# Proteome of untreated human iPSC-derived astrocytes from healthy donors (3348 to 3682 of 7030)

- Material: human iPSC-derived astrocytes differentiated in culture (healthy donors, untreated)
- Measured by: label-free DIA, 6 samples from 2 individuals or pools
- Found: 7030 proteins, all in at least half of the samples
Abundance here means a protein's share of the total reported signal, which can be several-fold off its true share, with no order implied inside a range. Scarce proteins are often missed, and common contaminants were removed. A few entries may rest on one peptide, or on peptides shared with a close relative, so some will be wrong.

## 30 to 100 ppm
- AASDHPPT
- AFAP1
- ALG9
- ARFGEF2/ARFGEF1
- ARRB1
- ASPSCR1
- B4GALT7
- BABAM1
- BCR/ABR
- BECN1
- BPGM
- BPHL
- BSCL2
- CBY2
- CDC42EP4
- CDKN2A
- CHD2
- CHM
- CLASP2
- CLTB
- COL6A3
- CORO1A
- COX18
- CRBN
- DDX54
- DECR2
- DHRS7B
- DHX29
- DPAGT1
- DPYD
- DRAP1
- DYNC2H1
- DZIP3
- EIF1AX
- EIF2B1
- EIF2D
- EMC4
- EMC8
- EML2
- EOGT
- EXOC6B
- EXOSC9
- FBXO42
- FKBP15
- GABARAPL2
- GALNS
- GCDH
- GGT7
- GIT2
- GLT8D1
- GLUL
- GPR89A/GPR89B
- HABP2
- HABP4
- HAX1
- HLA-H/HLA-A/HLA-C/…
- HRAS
- HTATSF1
- IMPDH1
- JAGN1
- JPT1
- KRR1
- LPCAT3
- LRRC8A
- LRRK1
- LSAMP
- LSM8
- MAP2
- MAP3K4
- MCM2
- MCM3AP
- MGAT1
- MLST8
- MPC2
- MRPL3
- MRPS14
- MRPS15
- MRPS16
- MRPS21
- MRPS6
- MT-ATP8
- MTCL1
- MYO1F/MYO1E
- NDRG1
- NDUFAF3
- NDUFB1
- NF2
- NFKB2
- NOA1
- NOP16
- NUDT9
- NUP210
- OXA1L
- PBDC1
- PBRM1
- PCCA
- PCM1
- PHF23
- PLSCR1
- PPP1R2
- PPP6C
- PPWD1
- PRP4K
- PRPSAP1
- PSME4
- PUM1/PUM2
- QPCTL
- QTRT1
- RAB27A
- RAB2B
- RILPL1
- RNF20
- ROR1
- RP2
- RPP30
- RPP38
- RSF1
- RTRAF
- S100A16
- SCD5
- SCO1
- SDF2L1
- SF3B6
- SFT2D2
- SGTA
- SLC16A2
- SLC38A7
- SLC67A1
- SNX4
- SPATS2
- SRGAP2
- SRPX2
- STAT6
- STK3
- SYVN1
- TATDN1
- TFIP11
- TIMM21
- TMEM128
- TMEM256
- TMEM30A
- TMEM97
- TOR1A
- TOR1AIP2
- TRAPPC2L
- TRIM32
- TRNT1
- TSNAX
- UBE2D1
- UBE2O
- UBQLN4/UBQLN1
- UTP15
- VPS53
- WDR33
- WDR82
- WWC3
- XRCC1
- YTHDC1
- ZC3H4
- ZZEF1

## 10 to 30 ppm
- AARS2
- ABAT
- ACOT1
- AGO2
- AGPAT5
- ANAPC1
- ANKRD52
- ARHGEF40
- ATG16L1
- ATL2
- ATP6V0A2
- ATRX
- BABAM2
- BAG5
- C11orf98
- CD2BP2
- CD99L2
- CHKB
- CHMP1A
- CHP1
- CKM/CKB
- CLPTM1L
- COMMD1
- COPS7A
- DAG1
- DAGLB
- DDR2
- DDX19B
- DHRSX
- DPP4
- DVL3
- EARS2
- EDF1
- EIF2B2
- ELAC2
- ELP3
- EMC3
- EXOSC8
- FIG4
- FNTA
- FNTB
- GDAP1
- GLA
- GNE
- GNG5
- GNPDA2
- GOLM2
- GPCPD1
- GPR107
- GTF3C1
- HACL1
- HEATR3
- HSPA13
- IFIT5
- IMP4
- ITPR3
- KCTD10
- KDM1A
- KIAA0319L
- KIF3A
- KLC2
- KLHL22
- L3HYPDH
- LEMD3
- LOXL1
- LPIN1
- LRCH4
- LRP10
- LRSAM1
- LTN1
- MAGED1
- MAPK14
- MARCHF5
- MARK2
- MMAB
- MPG
- MPHOSPH10
- MRM3
- MRPL41
- MRPL57
- MRPS24
- MSTO1
- MTA1
- MTIF2
- MTMR9
- MYCBP2
- NADSYN1
- NDUFV3
- NEDD4/NEDD4L
- NEK6
- NHP2
- NIP7
- NMRAL1
- NMT2/NMT1
- NOP10
- NQO2
- NT5DC1
- OLFML2A
- OS9
- OSBPL1A
- PCDHB2
- PDCD10
- PGGT1B
- PIN4
- PLD1
- PLXNA1
- PLXNA3/PLXNA1
- PNO1
- POLR1G
- POLR2E
- PPIL4
- PPP4R3B/PPP4R3A
- PPP6R1
- PRNP
- PTGES2
- PUM3
- PWP2
- QTRT2
- RAF1
- RBMS1/RBMS2
- RDH14
- RELCH
- REPS1
- RHOT1
- ROBO1
- ROMO1
- RPS6KA4
- SAP30BP
- SELENOF
- SEMA3C
- SLC17A5
- SMAD4
- SMAP2
- SMARCE1
- SNAP23
- SNRNP27
- SOAT1
- SORT1
- SOS1
- SPG7
- SQLE
- STBD1
- SUSD5
- TARS2
- TBC1D10B
- TBC1D2B
- TBK1
- TBL1XR1
- TBL3
- TGFB2
- THOC5
- THUMPD3
- THYN1
- TM7SF3
- TMEM14C
- TMEM181
- TMX2
- TOMM20
- TP53RK
- TRIM3
- TUSC3
- TXNDC9
- UBXN6
- UHRF1
- UPP1
- USP32
- UTP14A
- UTP4
- VAMP7
- VANGL1
- VTA1
- VTI1A
- WDR26
- ZNF579
- ZNF729/ZNF726/ZNF724/…